# Proximity interactome of human TLK2 by BioID in AD-293 cells

Tousled-like kinase 2 (TLK2) is a nuclear serine/threonine kinase that acts in DNA replication, checkpoint recovery and chromatin assembly, and its mutation causes the neurodevelopmental disorder MRD57. Wild-type TLK2 fused to the promiscuous biotin ligase BirA* was expressed transiently in AD-293 cells grown with biotin. Biotinylated proteins were then captured on streptavidin and compared with pull-downs from cells expressing BirA* alone. Proteins enriched this way lay close to the bait in the cell, but they need not bind it directly.

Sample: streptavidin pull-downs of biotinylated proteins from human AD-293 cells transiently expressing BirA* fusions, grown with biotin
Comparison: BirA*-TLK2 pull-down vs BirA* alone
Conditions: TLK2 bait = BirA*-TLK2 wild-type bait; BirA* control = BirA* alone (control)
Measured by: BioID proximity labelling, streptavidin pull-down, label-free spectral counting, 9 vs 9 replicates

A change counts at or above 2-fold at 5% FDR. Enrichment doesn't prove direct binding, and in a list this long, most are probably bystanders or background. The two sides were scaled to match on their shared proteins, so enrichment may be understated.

Of 4687 proteins compared, 243 were enriched.

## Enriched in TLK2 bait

| gene | protein name | fold change |
| --- | --- | --- |
| TLK2 | Serine/threonine-protein kinase tousled-like 2 | 290× |
| TPR | Nucleoprotein TPR | 21× |
| DHX35 | Probable ATP-dependent RNA helicase DHX35 | 18× |
| TLK1 | Serine/threonine-protein kinase tousled-like 1 | 18× |
| ZNF318 | Zinc finger protein 318 | 16× |
| YEATS2 | YEATS domain-containing protein 2 | 11× |
| MTHFD2 | Bifunctional methylenetetrahydrofolate dehydrogenase/cyclohydrolase, mitochondrial | 11× |
| CACTIN | Splicing factor Cactin | 10× |
| UBN1 | Ubinuclein-1 | 9.3× |
| ASF1A | Histone chaperone ASF1A | 9.2× |
| MSANTD2 | Myb/SANT-like DNA-binding domain-containing protein 2 | 9.1× |
| AQR | RNA helicase aquarius | 8.6× |
| ASF1B | Histone chaperone ASF1B | 8.6× |
| SENP6 | Sentrin-specific protease 6 | 8.2× |
| ZBTB21 | Zinc finger and BTB domain-containing protein 21 | 8.1× |
| DYNLL1 | Dynein light chain 1, cytoplasmic | 8× |
| SPEN | Msx2-interacting protein | 7.9× |
| NELFCD | Negative elongation factor C/D | 7.8× |
| RIF1 | Telomere-associated protein RIF1 | 7.8× |
| CHD7 | Chromodomain-helicase-DNA-binding protein 7 | 7.4× |
| CHD8 | Chromodomain-helicase-DNA-binding protein 8 | 7.4× |
| GPATCH1 | G patch domain-containing protein 1 | 7.3× |
| MRTFB | Myocardin-related transcription factor B | 7.2× |
| PAXBP1 | PAX3- and PAX7-binding protein 1 | 7.2× |
| HDAC5 | Histone deacetylase 5 | 7.2× |
| SMCHD1 | Structural maintenance of chromosomes flexible hinge domain-containing protein 1 | 6.8× |
| CTR9 | RNA polymerase-associated protein CTR9 homolog | 6.6× |
| MCCC2 | Methylcrotonoyl-CoA carboxylase beta chain, mitochondrial | 6.5× |
| PLK1 | Serine/threonine-protein kinase PLK1 | 6.2× |
| CHERP | Calcium homeostasis endoplasmic reticulum protein | 6.2× |
| WDR83 | WD repeat domain-containing protein 83 | 6.1× |
| LIN9 | Protein lin-9 homolog | 6.1× |
| RAD50 | DNA repair protein RAD50 | 6× |
| CRNKL1 | Crooked neck-like protein 1 | 6× |
| TFIP11 | Tuftelin-interacting protein 11 | 5.9× |
| ZBTB33 | Transcriptional regulator Kaiso | 5.6× |
| SFSWAP | Splicing factor, suppressor of white-apricot homolog | 5.5× |
| NBN | Nibrin | 5.5× |
| JMJD1C | Probable JmjC domain-containing histone demethylation protein 2C | 5.4× |
| TASOR | Protein TASOR | 5.3× |
| ORC3 | Origin recognition complex subunit 3 | 5.2× |
| SPDL1 | Protein Spindly | 5.2× |
| DYNLL2 | Dynein light chain 2, cytoplasmic | 5.1× |
| DIDO1 | Death-inducer obliterator 1 | 5× |
| PCCA | Propionyl-CoA carboxylase alpha chain, mitochondrial | 4.9× |
| KIF23 | Kinesin-like protein KIF23 | 4.8× |
| DVL1 | Segment polarity protein dishevelled homolog DVL-1 | 4.8× |
| BRD4 | Bromodomain-containing protein 4 | 4.7× |
| MASTL | Serine/threonine-protein kinase greatwall | 4.7× |
| NRBF2 | Nuclear receptor-binding factor 2 | 4.6× |
| PCCB | Propionyl-CoA carboxylase beta chain, mitochondrial | 4.6× |
| MLLT1 | Protein ENL | 4.5× |
| CWF19L2 | CWF19-like protein 2 | 4.5× |
| DHX40 | Probable ATP-dependent RNA helicase DHX40 | 4.5× |
| CIZ1 | Cip1-interacting zinc finger protein | 4.3× |
| BPTF | Nucleosome-remodeling factor subunit BPTF | 4.3× |
| SIN3A | Paired amphipathic helix protein Sin3a | 4.3× |
| ZHX3 | Zinc fingers and homeoboxes protein 3 | 4.2× |
| POLD1 | DNA polymerase delta catalytic subunit | 4.2× |
| HSPA6 | Heat shock 70 kDa protein 6 | 4× |
| ESS2 | Splicing factor ESS-2 homolog | 3.9× |
| PLRG1 | Pleiotropic regulator 1 | 3.9× |
| DHX8 | ATP-dependent RNA helicase DHX8 | 3.9× |
| PPP1R10 | Serine/threonine-protein phosphatase 1 regulatory subunit 10 | 3.9× |
| CUX1 | Homeobox protein cut-like 1 | 3.9× |
| MTREX | Exosome RNA helicase MTR4 | 3.8× |
| METTL3 | N(6)-adenosine-methyltransferase catalytic subunit METTL3 | 3.8× |
| ZNF131 | Zinc finger protein 131 | 3.8× |
| KDM3A | Lysine-specific demethylase 3A | 3.8× |
| BCL9 | B-cell CLL/lymphoma 9 protein | 3.8× |
| BRIP1 | Fanconi anemia group J protein | 3.8× |
| CHAMP1 | Chromosome alignment-maintaining phosphoprotein 1 | 3.8× |
| SETD2 | Histone-lysine N-methyltransferase SETD2 | 3.8× |
| FOXK2 | Forkhead box protein K2 | 3.8× |
| RNF20 | E3 ubiquitin-protein ligase BRE1A | 3.8× |
| THOC2 | THO complex subunit 2 | 3.7× |
| SLU7 | Pre-mRNA-splicing factor SLU7 | 3.7× |
| TOPBP1 | DNA topoisomerase 2-binding protein 1 | 3.7× |
| CCNT1 | Cyclin-T1 | 3.7× |
| SMARCC1 | SWI/SNF complex subunit SMARCC1 | 3.7× |
| CHAF1B | Chromatin assembly factor 1 subunit B | 3.7× |
| ZNF281 | Zinc finger protein 281 | 3.7× |
| ARID1A | AT-rich interactive domain-containing protein 1A | 3.7× |
| EP400 | E1A-binding protein p400 | 3.6× |
| BOD1L1 | Biorientation of chromosomes in cell division protein 1-like 1 | 3.6× |
| SUPT5H | Transcription elongation factor SPT5 | 3.6× |
| ZSCAN18 | Zinc finger and SCAN domain-containing protein 18 | 3.6× |
| CDC5L | Cell division cycle 5-like protein | 3.6× |
| MLH1 | DNA mismatch repair protein Mlh1 | 3.6× |
| GNL3 | Guanine nucleotide-binding protein-like 3 | 3.6× |
| TCF20 | Transcription factor 20 | 3.6× |
| SUGP2 | SURP and G-patch domain-containing protein 2 | 3.5× |
| ZC3H11A | Zinc finger CCCH domain-containing protein 11A | 3.5× |
| MBD3 | Methyl-CpG-binding domain protein 3 | 3.5× |
| RPRD2 | Regulation of nuclear pre-mRNA domain-containing protein 2 | 3.5× |
| PMS2 | Mismatch repair endonuclease PMS2 | 3.4× |
| NUMA1 | Nuclear mitotic apparatus protein 1 | 3.4× |
| LIN54 | Protein lin-54 homolog | 3.4× |
| XAB2 | Pre-mRNA-splicing factor SYF1 | 3.4× |
| CPSF2 | Cleavage and polyadenylation specificity factor subunit 2 | 3.4× |
| SUPT6H | Transcription elongation factor SPT6 | 3.3× |
| RPS7 | Small ribosomal subunit protein eS7 | 3.3× |
| RFX1 | MHC class II regulatory factor RFX1 | 3.3× |
| SF3B2 | Splicing factor 3B subunit 2 | 3.3× |
| PPP4R3A | Serine/threonine-protein phosphatase 4 regulatory subunit 3A | 3.3× |
| ISY1 | Pre-mRNA-splicing factor ISY1 homolog | 3.3× |
| CSNK2A2 | Casein kinase II subunit alpha' | 3.3× |
| FIP1L1 | Pre-mRNA 3'-end-processing factor FIP1 | 3.2× |
| ARID3B | AT-rich interactive domain-containing protein 3B | 3.2× |
| ZC3H4 | Zinc finger CCCH domain-containing protein 4 | 3.2× |
| MED1 | Mediator of RNA polymerase II transcription subunit 1 | 3.2× |
| CDK12 | Cyclin-dependent kinase 12 | 3.2× |
| NELFA | Negative elongation factor A | 3.2× |
| ADNP | Activity-dependent neuroprotector homeobox protein | 3.2× |
| SUGP1 | SURP and G-patch domain-containing protein 1 | 3.2× |
| RNF40 | E3 ubiquitin-protein ligase BRE1B | 3.2× |
| HDAC1 | Histone deacetylase 1 | 3.2× |
| CSNK2A1 | Casein kinase II subunit alpha | 3.2× |
| EXOSC2 | Exosome complex component RRP4 | 3.1× |
| PRPF6 | Pre-mRNA-processing factor 6 | 3.1× |
| PCF11 | Pre-mRNA cleavage complex 2 protein Pcf11 | 3.1× |
| CHD4 | Chromodomain-helicase-DNA-binding protein 4 | 3.1× |
| ZCCHC8 | Zinc finger CCHC domain-containing protein 8 | 3.1× |
| WDR33 | pre-mRNA 3' end processing protein WDR33 | 3.1× |
| GATAD2A | Transcriptional repressor p66-alpha | 3.1× |
| SF3B4 | Splicing factor 3B subunit 4 | 3.1× |
| U2SURP | U2 snRNP-associated SURP motif-containing protein | 3.1× |
| NCOR1 | Nuclear receptor corepressor 1 | 3.1× |
| CPSF1 | Cleavage and polyadenylation specificity factor subunit 1 | 3.1× |
| CDK11B | Cyclin-dependent kinase 11B | 3.1× |
| CCNK | Cyclin-K | 3.1× |
| RSRC1 | Serine/Arginine-related protein 53 | 3.1× |
| PAF1 | RNA polymerase II-associated factor 1 homolog | 3.1× |
| WTAP | Pre-mRNA-splicing regulator WTAP | 3.1× |
| DVL2 | Segment polarity protein dishevelled homolog DVL-2 | 3.1× |
| SCML2 | Sex comb on midleg-like protein 2 | 3× |
| ARID3A | AT-rich interactive domain-containing protein 3A | 3× |
| WWOX | WW domain-containing oxidoreductase | 3× |
| CDC73 | Parafibromin | 3× |
| SMARCA4 | SWI/SNF-related matrix-associated actin-dependent regulator of chromatin subfamily A member 4 | 3× |
| PRPF8 | Pre-mRNA-processing-splicing factor 8 | 3× |
| WDHD1 | WD repeat and HMG-box DNA-binding protein 1 | 2.9× |
| SBNO1 | Protein strawberry notch homolog 1 | 2.9× |
| SNRNP200 | U5 small nuclear ribonucleoprotein 200 kDa helicase | 2.9× |
| ZMYM4 | Zinc finger MYM-type protein 4 | 2.9× |
| PPIL3 | Peptidyl-prolyl cis-trans isomerase-like 3 | 2.9× |
| AP3M1 | AP-3 complex subunit mu-1 | 2.9× |
| THOC6 | THO complex subunit 6 | 2.9× |
| NELFB | Negative elongation factor B | 2.9× |
| THOC1 | THO complex subunit 1 | 2.9× |
| PRPF19 | Pre-mRNA-processing factor 19 | 2.8× |
| DHX38 | Pre-mRNA-splicing factor ATP-dependent RNA helicase PRP16 | 2.8× |
| POLR3C | DNA-directed RNA polymerase III subunit RPC3 | 2.8× |
| MFAP1 | Microfibrillar-associated protein 1 | 2.8× |
| ATG2B | Autophagy-related protein 2 homolog B | 2.8× |
| AFF4 | AF4/FMR2 family member 4 | 2.8× |
| NCBP1 | Nuclear cap-binding protein subunit 1 | 2.7× |
| IK | Protein Red | 2.7× |
| BCOR | BCL-6 corepressor | 2.7× |
| RBM17 | Splicing factor 45 | 2.7× |
| ENY2 | Transcription and mRNA export factor ENY2 | 2.7× |
| SMARCE1 | SWI/SNF-related matrix-associated actin-dependent regulator of chromatin subfamily E member 1 | 2.7× |
| GATAD2B | Transcriptional repressor p66-beta | 2.7× |
| HCFC1 | Host cell factor 1 | 2.7× |
| ELOA | Elongin-A | 2.7× |
| WAPL | Wings apart-like protein homolog | 2.7× |
| KIF4A | Chromosome-associated kinesin KIF4A | 2.7× |
| SIRT1 | NAD-dependent protein deacetylase sirtuin-1 | 2.6× |
| FNBP4 | Formin-binding protein 4 | 2.6× |
| NSRP1 | Nuclear speckle splicing regulatory protein 1 | 2.6× |
| ACTL6A | Actin-like protein 6A | 2.6× |
| OGT | UDP-N-acetylglucosamine--peptide N-acetylglucosaminyltransferase 110 kDa subunit | 2.6× |
| PRPF3 | U4/U6 small nuclear ribonucleoprotein Prp3 | 2.6× |
| SLC4A1AP | Kanadaptin | 2.6× |
| MSH3 | DNA mismatch repair protein Msh3 | 2.6× |
| WRNIP1 | ATPase WRNIP1 | 2.6× |
| SART3 | Spliceosome associated factor 3, U4/U6 recycling protein | 2.6× |
| POLR2B | DNA-directed RNA polymerase II subunit RPB2 | 2.6× |
| TBL1XR1 | F-box-like/WD repeat-containing protein TBL1XR1 | 2.5× |
| BOP1 | Ribosome biogenesis protein BOP1 | 2.5× |
| KPNA3 | Importin subunit alpha-4 | 2.5× |
| QSER1 | Glutamine and serine-rich protein 1 | 2.5× |
| LARP7 | La-related protein 7 | 2.5× |
| GTF2A1 | Transcription initiation factor IIA subunit 1 | 2.5× |
| VCPIP1 | Deubiquitinating protein VCPIP1 | 2.5× |
| PPIE | Peptidyl-prolyl cis-trans isomerase E | 2.4× |
| DVL3 | Segment polarity protein dishevelled homolog DVL-3 | 2.4× |
| CSTF3 | Cleavage stimulation factor subunit 3 | 2.4× |
| WIPI2 | WD repeat domain phosphoinositide-interacting protein 2 | 2.4× |
| RBBP4 | Histone-binding protein RBBP4 | 2.4× |
| ZNF280C | Zinc finger protein 280C | 2.4× |
| WDR12 | Ribosome biogenesis protein WDR12 | 2.4× |
| KDM1A | Lysine-specific histone demethylase 1A | 2.4× |
| ORC2 | Origin recognition complex subunit 2 | 2.4× |
| RBBP6 | E3 ubiquitin-protein ligase RBBP6 | 2.4× |
| PRCC | Proline-rich protein PRCC | 2.4× |
| DDX41 | Probable ATP-dependent RNA helicase DDX41 | 2.4× |
| NACC1 | Nucleus accumbens-associated protein 1 | 2.3× |
| WDR82 | WD repeat-containing protein 82 | 2.3× |
| XRCC5 | X-ray repair cross-complementing protein 5 | 2.3× |
| SF3B1 | Splicing factor 3B subunit 1 | 2.3× |
| POLA1 | DNA polymerase alpha catalytic subunit | 2.3× |
| ZBTB10 | Zinc finger and BTB domain-containing protein 10 | 2.3× |
| USP7 | Ubiquitin carboxyl-terminal hydrolase 7 | 2.3× |
| CDK9 | Cyclin-dependent kinase 9 | 2.3× |
| GTF3C1 | General transcription factor 3C polypeptide 1 | 2.3× |
| KDM3B | Lysine-specific demethylase 3B | 2.3× |
| MAPRE2 | Microtubule-associated protein RP/EB family member 2 | 2.3× |
| MRE11 | Double-strand break repair protein MRE11 | 2.3× |
| WAC | WW domain-containing adapter protein with coiled-coil | 2.3× |
| CSTF2 | Cleavage stimulation factor subunit 2 | 2.2× |
| WDR43 | WD repeat-containing protein 43 | 2.2× |
| PES1 | Pescadillo homolog | 2.2× |
| SMARCA5 | SWI/SNF-related matrix-associated actin-dependent regulator of chromatin subfamily A member 5 | 2.2× |
| MTA1 | Metastasis-associated protein MTA1 | 2.2× |
| POLA2 | DNA polymerase alpha subunit B | 2.2× |
| EFTUD2 | 116 kDa U5 small nuclear ribonucleoprotein component | 2.2× |
| GTF2E2 | Transcription initiation factor IIE subunit beta | 2.2× |
| RFX5 | DNA-binding protein RFX5 | 2.2× |
| TRMT6 | tRNA (adenine(58)-N(1))-methyltransferase non-catalytic subunit TRM6 | 2.2× |
| SSRP1 | FACT complex subunit SSRP1 | 2.2× |
| POGZ | Pogo transposable element with ZNF domain | 2.2× |
| BCAS2 | Pre-mRNA-splicing factor SPF27 | 2.2× |
| HDAC2 | Histone deacetylase 2 | 2.2× |
| PRPF4 | U4/U6 small nuclear ribonucleoprotein Prp4 | 2.1× |
| STK38 | Serine/threonine-protein kinase 38 | 2.1× |
| TOX4 | TOX high mobility group box family member 4 | 2.1× |
| SAP30BP | SAP30-binding protein | 2.1× |
| RPA3 | Replication protein A 14 kDa subunit | 2.1× |
| C9orf78 | Splicing factor C9orf78 | 2.1× |
| SNW1 | SNW domain-containing protein 1 | 2.1× |
| TTC28 | Tetratricopeptide repeat protein 28 | 2.1× |
| SART1 | U4/U6.U5 tri-snRNP-associated protein 1 | 2.1× |
| PMS1 | PMS1 protein homolog 1 | 2.1× |
| MTA2 | Metastasis-associated protein MTA2 | 2.1× |
| DDX46 | Probable ATP-dependent RNA helicase DDX46 | 2.1× |
| TRIR | Telomerase RNA component interacting RNase | 2.1× |
| YLPM1 | YLP motif-containing protein 1 | 2× |
| PHF3 | PHD finger protein 3 | 2× |
| GSE1 | Genetic suppressor element 1 | 2× |
| CPSF4 | Cleavage and polyadenylation specificity factor subunit 4 | 2× |

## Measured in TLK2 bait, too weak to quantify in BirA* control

| gene name | name | replicates detected |
| --- | --- | --- |
| MYBL2 | Myb-related protein B | 9/9 |
| EMSY | BRCA2-interacting transcriptional repressor EMSY | 9/9 |

Among the most enriched proteins are the histone chaperones ASF1A and ASF1B, the best-characterised TLK substrates, along with the paralog TLK1, with which TLK2 can form complexes. Several chromatin regulators are also enriched, including CHD7, CHD8, SMARCC1, HDAC5, MTA1 and SMCHD1. The bait was overexpressed from a transfected plasmid, so proximity at endogenous levels may differ.